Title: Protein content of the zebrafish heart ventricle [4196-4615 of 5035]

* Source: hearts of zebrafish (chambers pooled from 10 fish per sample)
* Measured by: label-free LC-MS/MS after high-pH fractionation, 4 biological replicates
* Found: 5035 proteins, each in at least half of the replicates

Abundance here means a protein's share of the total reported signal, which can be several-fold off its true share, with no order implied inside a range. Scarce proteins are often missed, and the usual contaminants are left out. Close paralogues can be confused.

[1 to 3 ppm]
ArfGAP with coiled-coil, ankyrin repeat and PH domains 2 (acap2); aminoacylase 1 (acy1); a disintegrin and metalloprotease domain 10b (adam10b); a disintegrin and metalloproteinase domain 17a (adam17a); adenylate cyclase 5 (adcy5); adenosine kinase b (adkb); argonaute RISC catalytic component 1 (ago1); 1-acylglycerol-3-phosphate O-acyltransferase 2 (lysophosphatidic acid acyltransferase, beta) (agpat2); Axin interactor, dorsalization-associated protein (aida); ankyrin repeat domain 13A (ankrd13a); ankyrin repeat domain 40 (ankrd40); anthrax toxin receptor 2a (antxr2a); APAF1 interacting protein (apip); Rho guanine nucleotide exchange factor (GEF) 12b (arhgef12); E3 ubiquitin-protein ligase arih1l (arih1l); ADP-ribosylation factor-like 6 interacting protein 1 (arl6ip1); arylsulfatase B (ARSB); autophagy-related 4C (yeast) (atg4c).
ATG5 autophagy related 5 homolog (S. cerevisiae) (atg5); ATPase, aminophospholipid transporter (APLT), class I, type 8A, member 1 (atp8a1); bcl2-associated X protein, a (baxa); breast carcinoma amplified sequence 3 (bcas3); biglycan a (bgna); chromosome 11 open reading frame 73 (C1H11orf73); calpain 7 (capn7); caspase 8, apoptosis-related cysteine peptidase (casp8); coiled-coil domain containing 12 (ccdc12); coiled-coil domain containing 43 (ccdc43); cadherin 1, epithelial (cdh1); cyclin-dependent kinase 9 (CDC2-related kinase) (cdk9); coiled-coil-helix-coiled-coil-helix domain containing 4 (chchd4a); chromodomain helicase DNA binding protein 1-like (chd1l); cysteine and histidine-rich domain (CHORD) containing 1a (chordc1a); C-type lectin domain family 14, member A (clec14a); clusterin (clu); CCR4-NOT transcription complex subunit 6-like (cnot6l).
Protein canopy-1 (cnpy1); component of oligomeric golgi complex 3 (cog3); collagen, type XII, alpha 1b (col12a1b); Uncharacterized protein (col14a1b); COMM domain containing 4 (commd4); COMM domain containing 6 (commd6); COX16 cytochrome c oxidase assembly homolog (S. cerevisiae) (cox16); cytochrome c oxidase subunit IV isoform 2 (cox4i2); carboxypeptidase N, polypeptide 1 (cpn1); CREB regulated transcription coactivator 3 (crtc3); Uncharacterized protein (CT025910.1); Uncharacterized protein (CU929160.1); Coxsackievirus and adenovirus receptor homolog (cxadr); cytochrome P450, family 20, subfamily A, polypeptide 1 (cyp20a1); diacylglycerol kinase, alpha a (dgkaa); death inducer-obliterator 1 (dido1); DnaJ (Hsp40) homolog, subfamily B, member 1a (dnajb1a); DnaJ (Hsp40) homolog, subfamily C, member 1 (dnajc1).
DnaJ (Hsp40) homolog, subfamily C, member 9 (dnajc9); deoxyribonuclease II, lysosomal (dnase2); dedicator of cytokinesis 9 (dock9); dystrobrevin binding protein 1a (dtnbp1a); dual specificity phosphatase 23 (dusp23b); endothelin converting enzyme 2 (ECE2); endothelial cell-specific chemotaxis regulator (ecscr); eukaryotic translation initiation factor 2-alpha kinase 2 (eif2ak2); eukaryotic translation initiation factor 4, gamma 2a (eif4g2a); eukaryotic translation initiation factor 4 gamma, 3 (eif4g3a); elaC homolog 2 (E. coli) (elac2); ER membrane protein complex subunit 3 (emc3); ectonucleotide pyrophosphatase/phosphodiesterase 5 (enpp5); protein kinase C, alpha (ENSDARG00000086250); extracellular matrix protein 1b (ENSDARG00000086742); platelet/endothelial cell adhesion molecule 1 (ENSDARG00000086918); Uncharacterized protein (ENSDARG00000087353); Uncharacterized protein (ENSDARG00000087899).
ENSDARG00000089414; CASK interacting protein 2 (ENSDARG00000090611); myosin, heavy chain 13, skeletal muscle (ENSDARG00000093467); trafficking protein particle complex 9 (ENSDARG00000094353); ENSDARG00000095055; agrin (ENSDARG00000096339); ENSDARP00000129849; ectonucleoside triphosphate diphosphohydrolase 8 (entpd8); erbb2 interacting protein (erbb2ip); ERGIC and golgi 3 (ergic3); envoplakin b (evplb); exocyst complex component 6 (exoc6); exocyst complex component 6B (exoc6b); exosome component 10 (exosc10); coagulation factor VIIi (f7i); family with sequence similarity 172, member A (fam172a); integrin alpha FG-GAP repeat containing 3 (fam234a); family with sequence similarity 96, member B (fam96b).
Fas-activated serine/threonine kinase (fastk); F-box and WD-40 domain protein 11a (fbxw11a); fibrinogen-like 2 (fgl2a); FK506 binding protein 5 (fkbp5); Formin-like protein 3 (fmnl3); formin binding protein 1-like (fnbp1l); SEC16 homolog A (S. cerevisiae) (FO704712.1); FAD-dependent oxidoreductase domain containing 1 (FOXRED1); tripartite motif containing 47 (ftr80); fucosyltransferase 8a (alpha (1,6) fucosyltransferase) (fut8a); golgi brefeldin A resistant guanine nucleotide exchange factor 1 (gbf1); golgi glycoprotein 1b (glg1b); glyceronephosphate O-acyltransferase (gnpat); golgi autoantigen, golgin subfamily a, 5 (golga5); golgi phosphoprotein 3 (golph3); glypican 1b (gpc1b); GPN-loop GTPase 1 (gpn1); G protein-coupled receptor 107 (gpr107).
GTP binding protein 3 (gtpbp3); glycogenin 1b (gyg1b); glycophorin C (Gerbich blood group) (gypc); hyaluronan binding protein 2 (habp2); hyperpolarization activated cyclic nucleotide-gated potassium channel 2b (hcn2b); histidine triad nucleotide binding protein 3 (hint3); hippocalcin-like 1 (hpcal1); heat shock protein, alpha-crystallin-related, b12 (hspb12); interleukin-1 receptor-associated kinase 3 (irak3); interferon regulatory factor 2 binding protein 2a (irf2bp2a); integrin, alpha 6a (itga6a); integrin, alpha 6b (itga6b); E3 ubiquitin-protein ligase KCMF1 (kcmf1); potassium inwardly-rectifying channel, subfamily J, member 5 (kcnj5); potassium channel tetramerisation domain containing 10 (kctd10); KDEL (Lys-Asp-Glu-Leu) containing 1 (kdelc1); kinesin heavy chain member 2A (KIF2A); lysine (K)-specific methyltransferase 2D (kmt2d).
v-Ki-ras2 Kirsten rat sarcoma viral oncogene homolog (kras); kyphoscoliosis peptidase (ky); laminin, gamma 2 (lamc2); Glutathione S-transferase LANCL1 (lancl1); lipoic acid synthetase (lias); ligase III, DNA, ATP-dependent (lig3); Protein lin-9 homolog (lin9); ligand of numb-protein X 2b (lnx2b); FYVE and coiled-coil domain containing 1a (LOC565649); lipin 1 (lpin1); leucine rich repeat containing 8 family, member A (lrrc8aa); LYR motif-containing protein 9 (lyrm9); lysozyme (lyz); MAP-kinase activating death domain (madd); E3 ubiquitin-protein transferase MAEA (maea); mannosidase, alpha, class 2A, member 1 (man2a1); mitogen-activated protein kinase kinase kinase kinase 3 (map4k3a); microtubule-associated protein 4 (map4l).
microtubule-associated protein 7 domain containing 1b (map7d1b); Mitogen-activated protein kinase 14A (mapk14a); myelin basic protein a (mbpa); MTOR-associated protein MEAK7 (meak7); myocyte enhancer factor 2d (mef2d); microfibrillar-associated protein 1 (mfap1); missing oocyte, meiosis regulator, homolog (Drosophila) (mios); MOB kinase activator 2b (mob2b); myelin protein zero-like 1 like (mpzl1l); mitochondrial ribosomal protein L52 (mrpl52); NADH-ubiquinone oxidoreductase chain 1 (mt-nd1); 5,10-methenyltetrahydrofolate synthetase (5-formyltetrahydrofolate cyclo-ligase) (MTHFS); Mitochondrial ubiquitin ligase activator of nfkb 1-A (mul1a); mevalonate (diphospho) decarboxylase b (mvdb); myosin binding protein C, fast type a (mybpc2a); N-acetylglucosamine kinase (NAGK); N-acetyltransferase 10 (nat10); neural cell adhesion molecule 1a (ncam1a).
nuclear receptor co-repressor 2 (ncor2); nudE nuclear distribution gene E homolog 1 (A. nidulans) (nde1); sialidase 3, tandem duplicate 2 (neu3.2); sialidase 3, tandem duplicate 5 (neu3.5); nuclear factor of activated T-cells 5, tonicity-responsive (nfat5a); nuclear transcription factor, X-box binding 1 (NFX1); nuclear transcription factor Y, beta b (nfybb); nischarin (nisch); N-myristoyltransferase 1b (nmt1b); nitric oxide synthase 1 (neuronal) adaptor protein a (nos1apa); nephrosin (npsn); nuclear receptor 2C2-associated protein (nr2c2ap); nucleoside-triphosphatase, cancer-related (ntpcr); NudC domain containing 1 (nudcd1); nudix (nucleoside diphosphate linked moiety X)-type motif 6 (nudt6); Nucleoporin NUP35 (nup35); nucleoporin 85 (nup85); oxysterol binding protein 2 (OSBP2).
Putative monooxygenase p33MONOX (p33monox); protein kinase C and casein kinase substrate in neurons 3 (pacsin3); phosducin-like (pdcl); pyruvate dehydrogenase kinase, isoenzyme 2 (pdk2b); 3-phosphoinositide dependent protein kinase-1b (pdpk1b); pyridoxal (pyridoxine, vitamin B6) kinase a (pdxka); pseudopodium-enriched atypical kinase 1 (peak1); phosphatidylinositol glycan, class K (pigk); phosphoinositide-3-kinase, regulatory subunit 1 (p85 alpha) (pik3r1); phosphatidylinositol transfer protein, membrane-associated 2 (PITPNM2); phospholipase C, gamma 1 (plcg1); plexin domain containing 2 (zplxdc2), mRNA (plxdc2); plexin b1b (plxnb1b); patatin-like phospholipase domain containing 6 (pnpla6); polymerase (RNA) I polypeptide A (polr1a); proteasome maturation protein (pomp); POU domain, class 2, transcription factor 2a (pou2f2a); protein tyrosine phosphatase, receptor-type, F interacting protein, binding protein 2b (ppfibp2b).
protein phosphatase 1, regulatory subunit 37 (ppp1r37); protein phosphatase 4, regulatory subunit 2b (ppp4r2b); polyglutamine binding protein 1 (pqbp1); papillary renal cell carcinoma (translocation-associated) (prcc); protein kinase C, beta a (prkcba); U4/U6 small nuclear ribonucleoprotein Prp31 (prpf31); PRP6 pre-mRNA processing factor 6 homolog (S. cerevisiae) (prpf6); proteasome (prosome, macropain) subunit, beta type, 9a (psmb9a); protein tyrosine phosphatase, receptor type, A (ptpra); protein tyrosine phosphatase, receptor type, M, b (ptprmb); protein tyrosine phosphatase, receptor-type, Z polypeptide 1b (ptprz1b); Pumilio homolog 3 (pum3); quinoid dihydropteridine reductase b1 (qdprb1); RAB3A interacting protein (rabin3)-like 1 (rab3il1); ras-related C3 botulinum toxin substrate 2 (rho family, small GTP binding protein Rac2) (rac2); RNA binding motif protein 14a (rbm14a); retinol binding protein 7b, cellular (rbp7b); retinol dehydrogenase 12, like (rdh12l).
renin binding protein (renbp); RER1 retention in endoplasmic reticulum 1 homolog (S. cerevisiae) (rer1); RAP1 interacting factor homolog (yeast) (rif1); Rab interacting lysosomal protein-like 1 (rilpl1); ring finger protein 2 (rnf2); ring finger protein 20, E3 ubiquitin protein ligase (rnf20); regulation of nuclear pre-mRNA domain containing 1A (RPRD1A); regulation of nuclear pre-mRNA domain containing 2a (rprd2a); ribosomal protein S6 kinase b, polypeptide 1b (rps6kb1b); ribosomal L1 domain containing 1 (rsl1d1); replication termination factor 2 domain containing 1 (rtfdc1); sterile alpha motif domain containing 4A (samd4a); short chain dehydrogenase/reductase family 16C, member 5b (sdr16c5b); SEC24 family, member D (S. cerevisiae) (sec24d); Sep (O-phosphoserine) tRNA:Sec (selenocysteine) tRNA synthase (sepsecs); SH3 and multiple ankyrin repeat domains 3b (shank3b); si:ch211-11k18.4; si:ch211-13c6.2.
si:ch211-181d7.3; si:ch211-197h24.6; si:ch211-199o1.2; si:ch211-51c14.1; chromosome 22 open reading frame 39 (si:ch211-51h9.6); si:dkey-208m12.2 (si:dkey-208m12.2); si:dkeyp-55f12.3 (si:dkeyp-55f12.3); sialic acid acetylesterase (siae); solute carrier family 25, member 35 (slc25a35); solute carrier family 25, member 44 b (slc25a44b); Prestin (slc26a5); STE20-like kinase b (slkb); SWI/SNF-related matrix-associated actin-dependent regulator of chromatin subfamily B member 1-A (smarcb1a); sphingomyelin phosphodiesterase 4 (smpd4); sorting nexin family member 27b (snx27b); spondin 1b (spon1b); SLIT-ROBO Rho GTPase-activating protein 2 (srgap2); signal recognition particle receptor (docking protein) (srpr).
RNA polymerase II subunit A C-terminal domain phosphatase SSU72 (ssu72); stromal antigen 2b (stag2b); serine/threonine kinase 38 like (stk38l); stathmin 1a (stmn1a); syntaxin 6 (stx6); TAF6 RNA polymerase II, TATA box binding protein (TBP)-associated factor (taf6); transducin (beta)-like 2 (tbl2); tudor domain containing 3 (tdrd3); THUMP domain containing 1 (THUMPD1); cytotoxic granule-associated RNA binding protein 1 (tia1); tubulointerstitial nephritis antigen-like 1 (tinagl1); transmembrane 9 superfamily protein member 4 (tm9sf4); translation machinery associated 16 homolog (S. cerevisiae) (tma16); transmembrane emp24 protein transport domain containing 8 (tmed8); transmembrane protein 141 (tmem141); transmembrane protein 209 (tmem209); transportin 3 (tnpo3); trinucleotide repeat containing 6B (TNRC6B).
translocase of outer mitochondrial membrane 7 homolog (yeast) (tomm7); trafficking protein particle complex 4 (trappc4); trafficking protein particle complex 5 (trappc5); tripartite motif containing 107 (trim107); Uncharacterized protein (trip6); tRNA methyltransferase 1 homolog (S. cerevisiae) (trmt1); tRNA methyltransferase 11-2 homolog (S. cerevisiae) (trmt112); transformation/transcription domain-associated protein (TRRAP); tuberous sclerosis 1a (tsc1a); tetraspanin 7 (tspan7); tetratricopeptide repeat domain 37 (ttc37); tetratricopeptide repeat domain 4 (ttc4); ubiquitin-conjugating enzyme E2Z (ube2z); ubiquitin protein ligase E3 component n-recognin 3 (ubr3); ufm1-specific peptidase 2 (ufsp2); UDP glucuronosyltransferase 5 family, polypeptide B4 (ugt5b2); UDP glucuronosyltransferase 5 family, polypeptide F1 (ugt5f1); unc-45 homolog A (C. elegans) (unc45a).
UPF2 regulator of nonsense transcripts homolog (yeast) (upf2); U3 small nucleolar RNA-associated protein 25 homolog (utp25); Vacuolar protein sorting-associated protein 18 homolog (vps18); vacuolar protein sorting 33B (vps33b); vacuolar protein sorting 37A (vps37a); vacuolar protein sorting 37 homolog B (S. cerevisiae) (vps37b); coiled-coil domain containing 132 (vps50); vitronectin b (vtnb); von Willebrand factor A domain-containing protein 1 (vwa1); WASH complex subunit 1 (washc1); si:dkey-23p11.2 (WASHC4); Wiskott-Aldrich syndrome-like b (waslb); Wolfram syndrome 1b (wolframin) (wfs1b); eukaryotic translation initiation factor 4 gamma, 1 (wu:fb16f03); wu:fj29h11; WW domain containing transcription regulator 1 (wwtr1); X-ray repair complementing defective repair in Chinese hamster cells 1 (xrcc1); Tyrosine-protein kinase yes (yes1).
YTH domain family 3 (ythdf3); Palmitoyltransferase ZDHHC20-B (zdhhc20b); zgc:103508; zgc:111983; zgc:112496; apolipoprotein A-IV (zgc:112992); zgc:172053; zgc:198241; chromosome 7 open reading frame 25 (zgc:55781); zgc:66014; zgc:66433.

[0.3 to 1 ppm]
achalasia, adrenocortical insufficiency, alacrimia (aaas); ATP-binding cassette, sub-family A (ABC1), member 5 (abca5); abhydrolase domain containing 17Ab (abhd17ab); absent in melanoma 1a (aim1a); ADP-ribosylation factor guanine nucleotide-exchange factor 2 (brefeldin A-inhibited) (arfgef2); ATPase, Na+/K+ transporting, alpha 1b polypeptide (atp1a1b); Uncharacterized protein (BX511013.1); calumenin b (calub); calcium/calmodulin-dependent protein kinase kinase 1, alpha (camkk1a); caspase 3, apoptosis-related cysteine protease b (casp3b); MCM3 minichromosome maintenance deficient 3 (S. cerevisiae) (cb32); complement factor H like 1 (cfhl1); complement factor properdin (cfp); component of oligomeric golgi complex 6 (cog6); Uncharacterized protein (CU571260.1); cytochrome P450, family 27, subfamily A, polypeptide 7 (cyp27a7); DENN/MADD domain containing 4C (DENND4C); DnaJ (Hsp40) homolog, subfamily C, member 30 (dnajc30b); Thymidylate kinase (dtymk); E2F transcription factor 4 (e2f4); Elongator complex protein 4 (elp4); Uncharacterized protein (ENSDARG00000056461); phosphofurin acidic cluster sorting protein 1 (ENSDARG00000075246); coenzyme Q10 homolog A (S. cerevisiae) (ENSDARG00000095987); fatty acid synthase (fasn); F-box and leucine-rich repeat protein 20 (fbxl20); F-box protein 21 (fbxo21); glycerophosphodiester phosphodiesterase domain containing 1 (gdpd1); G-protein coupled receptor 22 (gpr22a).
hedgehog acyltransferase-like, a (hhatla); Isoamyl acetate-hydrolyzing esterase 1 homolog (iah1); potassium voltage-gated channel, shaker-related subfamily, beta member 2 (kcnab2b); LIM and senescent cell antigen-like domains 2 (lims2); limb and neural patterns a (lnpa); si:dkeyp-35e5.5 (LOC565490); si:dkey-78a14.5 (LOC795256); mitogen activated protein kinase kinase kinase 7 (map3k7); mitochondrial ribosomal protein S18A (mrps18a); mitochondrial ribosomal protein S24 (mrps24); metastasis associated 1 (mta1); mitochondrial translation optimization 1 homolog (S. cerevisiae) (mto1); Unconventional myosin-IXAa (myo9aa); NDC1 transmembrane nucleoporin (ndc1); nudE nuclear distribution gene E homolog like 1 (A. nidulans) B (ndel1b); NOP2 nucleolar protein homolog (yeast) (nop2); nothepsin (nots); nucleoporin 50 (nup50); nucleoporin 54kDa (NUP54); ORAI calcium release-activated calcium modulator 1 (orai1a); OTU domain containing 4 (otud4); papilin b, proteoglycan-like sulfated glycoprotein (paplnb); pleckstrin homology-like domain, family B, member 1b (phldb1b); phospholipase B domain containing 1 (plbd1); Pleckstrin homology domain-containing family F member 2 (plekhf2); plexin A2 (plxna2); protein phosphatase 1, regulatory (inhibitor) subunit 9B (ppp1r9ba); proteasome (prosome, macropain) subunit, beta type, 10 (psmb10); poliovirus receptor-related 2 like (pvrl2l).
PWP1 homolog (S. cerevisiae) (pwp1); RNA binding protein, autoantigenic (hnRNP-associated with lethal yellow homolog (mouse)) (raly); RNA binding motif protein 42 (rbm42); RNA binding motif, single stranded interacting protein (rbms3); Rhesus blood group-associated glycoprotein (rhag); ring finger protein 40 (rnf40); ribosomal protein S6 kinase, polypeptide 3b (rps6ka3b); rapunzel3 (rpz3), mRNA (rpz6); scinderin (scin); septin 9b (sept9b); SH3-domain GRB2-like endophilin B2b (sh3glb2b); si:ch1073-219n12.1; si:ch211-251f6.6; chromosome X open reading frame 38 (si:ch211-91p5.3); si:ch73-380l3.1; si:dkey-228b2.5 (si:dkey-228b2.5); Tricarboxylate transport protein B, mitochondrial (slc25a1b); solute carrier family 27 (fatty acid transporter), member 1b (slc27a1b); solute carrier family 4, sodium bicarbonate cotransporter, member 7 (slc4a7); SLIT and NTRK-like family, member 6 (SLITRK6); sorting nexin 13 (snx13); sorting nexin 16 (snx16); SLIT-ROBO Rho GTPase activating protein 1 (srgap1a); StAR-related lipid transfer (START) domain containing 13a (stard13a); signal transducer and activator of transcription 2 (stat2); serine/threonine kinase 11 (stk11); syntaxin binding protein 6 (amisyn) (STXBP6); sulfotransferase family 2, cytosolic sulfotransferase 2 (sult2st2); Sad1 and UNC84 domain containing 2 (SUN2).
tubulin folding cofactor C (tbcc); transforming growth factor, beta receptor III (tgfbr3); transmembrane protein 30Ab (tmem30ab); tumor necrosis factor, alpha-induced protein 2a (tnfaip2a); TNNI3 interacting kinase (tnni3k); transformer 2 beta homolog (Drosophila) (tra2b); EGF-like-domain, multiple 6 (trappc2); testis specific protein, Y-linked 2 (tspy); ubiquitin specific peptidase 8 (usp8); valosin containing protein (p97)/p47 complex interacting protein 1 (vcpip1); virma; vacuolar protein sorting 39 homolog (S. cerevisiae) (vps39); X-ray repair complementing defective repair in Chinese hamster cells 4 (xrcc4); 3-monooxygenase/tryptophan 5-monooxygenase activation protein, gamma polypeptide 2 (ywhag2); biogenesis of lysosomal organelles complex-1, subunit 5, muted (zgc:113385); RAB7A, member RAS oncogene family (zgc:91909).